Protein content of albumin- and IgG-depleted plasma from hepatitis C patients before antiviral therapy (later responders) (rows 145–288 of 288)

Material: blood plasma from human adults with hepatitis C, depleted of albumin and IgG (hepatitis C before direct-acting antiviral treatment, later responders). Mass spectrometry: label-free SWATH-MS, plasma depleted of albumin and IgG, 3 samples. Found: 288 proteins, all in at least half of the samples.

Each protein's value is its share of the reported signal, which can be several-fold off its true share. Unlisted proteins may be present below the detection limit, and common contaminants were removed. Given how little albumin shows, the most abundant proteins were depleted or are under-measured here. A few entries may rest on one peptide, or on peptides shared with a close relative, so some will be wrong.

rank	gene	accession	protein	abundance (%)	seen in
145	ANPEP	P15144	Aminopeptidase N	0.034	3/3
146	DPP4	P27487	Dipeptidyl peptidase 4	0.034	3/3
147	SERPINA7	P05543	Thyroxine-binding globulin	0.033	3/3
148	CD44	P16070	CD44 antigen	0.033	3/3
149	BTD	P43251	Biotinidase	0.033	3/3
150	PON3	Q15166	Serum paraoxonase/lactonase 3	0.033	3/3
151	MBL2	P11226	Mannose-binding protein C	0.033	3/3
152	LPA	P08519	Apolipoprotein(a)	0.033	3/3
153	IGHV3-53	P01767	Immunoglobulin heavy variable 3-53	0.032	3/3
154	SERPINA10	Q9UK55	Protein Z-dependent protease inhibitor	0.032	3/3
155	C8G	P07360	Complement component C8 gamma chain	0.032	3/3
156	IGHV1-2	P23083	Immunoglobulin heavy variable 1-2	0.032	3/3
157	KLKB1	P03952	Plasma kallikrein	0.031	3/3
158	F13B	P05160	Coagulation factor XIII B chain	0.03	3/3
159	APOL1	O14791	Apolipoprotein L1	0.03	3/3
160	F9	P00740	Coagulation factor IX	0.029	3/3
161	C1RL	Q9NZP8	Complement C1r subcomponent-like protein	0.028	3/3
162	SPP2	Q13103	Secreted phosphoprotein 24	0.028	3/3
163	IGFBP3	P17936	Insulin-like growth factor-binding protein 3	0.028	3/3
164	IGLV3-19	P01714	Immunoglobulin lambda variable 3-19	0.026	3/3
165	IGFBP2	P18065	Insulin-like growth factor-binding protein 2	0.026	3/3
166	CPB2	Q96IY4	Carboxypeptidase B2	0.025	3/3
167	PRG4	Q92954	Proteoglycan 4	0.025	3/3
168	MST1	P26927	Hepatocyte growth factor-like protein	0.025	3/3
169	IGKV1D-33	P01593	Immunoglobulin kappa variable 1D-33	0.025	3/3
170	CETP	P11597	Cholesteryl ester transfer protein	0.024	3/3
171	C1QA	P02745	Complement C1q subcomponent subunit A	0.024	3/3
172	C4B	P0C0L5	Complement C4-B	0.023	3/3
173	IGKV3-15	P01624	Immunoglobulin kappa variable 3-15	0.023	3/3
174	PCYOX1	Q9UHG3	Prenylcysteine oxidase 1	0.023	3/3
175	CFHR2	P36980	Complement factor H-related protein 2	0.023	3/3
176	SELENOP	P49908	Selenoprotein P	0.023	3/3
177	PTGDS	P41222	Prostaglandin-H2 D-isomerase	0.023	3/3
178	GP1BA	P07359	Platelet glycoprotein Ib alpha chain	0.023	3/3
179	LCAT	P04180	Phosphatidylcholine-sterol acyltransferase	0.023	3/3
180	CRISP3	P54108	Cysteine-rich secretory protein 3	0.022	3/3
181	IGF1	P05019	Insulin-like growth factor 1	0.021	3/3
182	HNRNPA1L2	Q32P51	Heterogeneous nuclear ribonucleoprotein A1-like 2	0.021	3/3
183	ISLR	O14498	Immunoglobulin superfamily containing leucine-rich repeat protein	0.021	3/3
184	IGKV3-11	P04433	Immunoglobulin kappa variable 3-11	0.021	3/3
185	CFHR1	Q03591	Complement factor H-related protein 1	0.02	3/3
186	ACE	P12821	Angiotensin-converting enzyme	0.02	3/3
187	IGLV3-21	P80748	Immunoglobulin lambda variable 3-21	0.02	3/3
188	HSPG2	P98160	Basement membrane-specific heparan sulfate proteoglycan core protein	0.019	3/3
189	IGKV2D-28	P01615	Immunoglobulin kappa variable 2D-28	0.019	3/3
190	F5	P12259	Coagulation factor V	0.019	3/3
191	IGLL5	B9A064	Immunoglobulin lambda-like polypeptide 5	0.019	3/3
192	OLFM1	Q99784	Noelin	0.019	3/3
193	SAA1	P0DJI8	Serum amyloid A-1 protein	0.018	3/3
194	GOLGA4	Q13439	Golgin subfamily A member 4	0.018	3/3
195	IGKV1-16	P04430	Immunoglobulin kappa variable 1-16	0.018	3/3
196	MAP3K9	P80192	Mitogen-activated protein kinase kinase kinase 9	0.018	3/3
197	JCHAIN	P01591	Immunoglobulin J chain	0.017	3/3
198	VNN1	O95497	Pantetheinase	0.017	3/3
199	COLEC11	Q9BWP8	Collectin-11	0.017	3/3
200	THBS1	P07996	Thrombospondin-1	0.017	3/3
201	IGLV3-25	P01717	Immunoglobulin lambda variable 3-25	0.017	3/3
202	C4A	P0C0L4	Complement C4-A	0.016	3/3
203	CST3	P01034	Cystatin-C	0.016	3/3
204	IGHV1-46	P01743	Immunoglobulin heavy variable 1-46	0.016	3/3
205	HABP2	Q14520	Factor VII-activating protease	0.016	3/3
206	LTF	P02788	Lactotransferrin	0.016	3/3
207	CPN1	P15169	Carboxypeptidase N catalytic chain	0.015	3/3
208	CRTAC1	Q9NQ79	Cartilage acidic protein 1	0.015	3/3
209	FCN2	Q15485	Ficolin-2	0.015	3/3
210	IGLV2-11	P01706	Immunoglobulin lambda variable 2-11	0.014	3/3
211	LYZ	P61626	Lysozyme C	0.014	3/3
212	MASP2	O00187	Mannan-binding lectin serine protease 2	0.014	3/3
213	MCTP1	Q6DN14	Multiple C2 and transmembrane domain-containing protein 1	0.014	3/3
214	IGHV4-39	P01824	Immunoglobulin heavy variable 4-39	0.014	3/3
215	VASN	Q6EMK4	Vasorin	0.013	3/3
216	CFD	P00746	Complement factor D	0.013	3/3
217	OAF	Q86UD1	Out at first protein homolog	0.012	3/3
218	CFL1	P23528	Cofilin-1	0.012	3/3
219	NCL	P19338	Nucleolin	0.012	3/3
220	PDIA3	P30101	Protein disulfide-isomerase A3	0.012	3/3
221	ADGRF5	Q8IZF2	Adhesion G protein-coupled receptor F5	0.012	3/3
222	PLTP	P55058	Phospholipid transfer protein	0.012	3/3
223	RAN	P62826	GTP-binding nuclear protein Ran	0.012	3/3
224	THBS4	P35443	Thrombospondin-4	0.011	3/3
225	IGKV3-20	P01619	Immunoglobulin kappa variable 3-20	0.011	3/3
226	FETUB	Q9UGM5	Fetuin-B	0.011	3/3
227	LBP	P18428	Lipopolysaccharide-binding protein	0.01	3/3
228	PKM	P14618	Pyruvate kinase PKM	0.01	3/3
229	IGLV1-47	P01700	Immunoglobulin lambda variable 1-47	0.01	3/3
230	ICOSLG	O75144	ICOS ligand	0.0099	3/3
231	IGFBP6	P24592	Insulin-like growth factor-binding protein 6	0.0099	3/3
232	IGKV1-39	P01597	Immunoglobulin kappa variable 1-39	0.0097	3/3
233	PLA2G7	Q13093	Platelet-activating factor acetylhydrolase	0.0096	3/3
234	IGLV7-43	P04211	Immunoglobulin lambda variable 7-43	0.0095	3/3
235	APOC4	P55056	Apolipoprotein C-IV	0.0094	3/3
236	IGKV1-5	P01602	Immunoglobulin kappa variable 1-5	0.0094	3/3
237	CACNA2D1	P54289	Voltage-dependent calcium channel subunit alpha-2/delta-1	0.0092	3/3
238	TUBA1A	Q71U36	Tubulin alpha-1A chain	0.009	3/3
239	IGKV1D-16	P01601	Immunoglobulin kappa variable 1D-16	0.0089	3/3
240	PROZ	P22891	Vitamin K-dependent protein Z	0.0089	3/3
241	HLA-A	P04439	HLA class I histocompatibility antigen, A alpha chain	0.0089	3/3
242	IGLV1-40	P01703	Immunoglobulin lambda variable 1-40	0.0084	3/3
243	RPS3A	P61247	Small ribosomal subunit protein eS1	0.0083	3/3
244	COL6A3	P12111	Collagen alpha-3(VI) chain	0.0082	3/3
245	KRT18	P05783	Keratin, type I cytoskeletal 18	0.0078	3/3
246	IGHG4	P01861	Immunoglobulin heavy constant gamma 4	0.0078	3/3
247	NRP1	O14786	Neuropilin-1	0.0078	3/3
248	IGLL1	P15814	Immunoglobulin lambda-like polypeptide 1	0.0077	3/3
249	MYOC	Q99972	Myocilin	0.0075	3/3
250	PTPRG	P23470	Receptor-type tyrosine-protein phosphatase gamma	0.0075	3/3
251	NFS1	Q9Y697	Cysteine desulfurase	0.0073	3/3
252	LDHB	P07195	L-lactate dehydrogenase B chain	0.0072	3/3
253	C17orf50	Q8WW18	Uncharacterized protein C17orf50	0.0071	3/3
254	MAN1A1	P33908	Mannosyl-oligosaccharide 1,2-alpha-mannosidase IA	0.007	3/3
255	CSF1R	P07333	Macrophage colony-stimulating factor 1 receptor	0.0069	3/3
256	ALDOB	P05062	Fructose-bisphosphate aldolase B	0.0067	3/3
257	NOS1	P29475	Nitric oxide synthase 1	0.0065	3/3
258	IGHV3-13	P01766	Immunoglobulin heavy variable 3-13	0.0061	3/3
259	PVR	P15151	Poliovirus receptor	0.0061	3/3
260	IGLV6-57	P01721	Immunoglobulin lambda variable 6-57	0.0061	3/3
261	APMAP	Q9HDC9	Adipocyte plasma membrane-associated protein	0.0059	3/3
262	APRT	P07741	Adenine phosphoribosyltransferase	0.0058	2/3
263	IGHV3-23	P01764	Immunoglobulin heavy variable 3-23	0.0055	3/3
264	ITLN1	Q8WWA0	Intelectin-1	0.0054	3/3
265	ENPP2	Q13822	Autotaxin	0.0054	3/3
266	FUS	P35637	RNA-binding protein FUS	0.0051	3/3
267	ITGB6	P18564	Integrin beta-6	0.0051	3/3
268	TBC1D30	Q9Y2I9	TBC1 domain family member 30	0.005	3/3
269	SLC3A2	P08195	Amino acid transporter heavy chain SLC3A2	0.0049	3/3
270	C4BPB	P20851	C4b-binding protein beta chain	0.0038	3/3
271	ADIPOQ	Q15848	Adiponectin	0.0036	3/3
272	RPL3	P39023	Large ribosomal subunit protein uL3	0.0034	3/3
273	DHX9	Q08211	ATP-dependent RNA helicase A	0.0033	3/3
274	PLXDC2	Q6UX71	Plexin domain-containing protein 2	0.0031	3/3
275	HSPA9	P38646	Stress-70 protein, mitochondrial	0.0031	3/3
276	LRP1	Q07954	Prolow-density lipoprotein receptor-related protein 1	0.003	3/3
277	MINPP1	Q9UNW1	Multiple inositol polyphosphate phosphatase 1	0.0028	3/3
278	F7	P08709	Coagulation factor VII	0.0023	3/3
279	B2M	P61769	Beta-2-microglobulin	0.0022	3/3
280	CD109	Q6YHK3	CD109 antigen	0.0021	2/3
281	LYVE1	Q9Y5Y7	Lymphatic vessel endothelial hyaluronic acid receptor 1	0.0021	3/3
282	IGLC3	P0CG06	Ig lambda-3 chain C regions	0.002	2/3
283	CDH13	P55290	Cadherin-13	0.0017	2/3
284	PROC	P04070	Vitamin K-dependent protein C	0.0017	3/3
285	IGKV1-33	P01594	Immunoglobulin kappa variable 1-33	0.0016	3/3
286	IGHV2-70	P01814	Immunoglobulin heavy variable 2-70	0.0015	3/3
287	IGKV1-17	P01599	Immunoglobulin kappa variable 1-17	0.0012	2/3
288	CNTN1	Q12860	Contactin-1	0.0007	2/3